## RPL30 – Ribosomal protein L30, Chlorocebus sabaeus

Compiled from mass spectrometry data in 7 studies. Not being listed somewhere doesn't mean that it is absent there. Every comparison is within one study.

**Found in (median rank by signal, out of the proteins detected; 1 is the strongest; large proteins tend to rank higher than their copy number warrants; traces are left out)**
- COS-7 cells — #63 of 7900 (1 study)
- Vero E6 cells (Chlorocebus sabaeus with Severe acute respiratory syndrome coronavirus 2) — #240 of 2900 (6 studies, 140 to 1200)
- Vero E6 cells — #760 of 5100 (2 studies, 260 to 1300)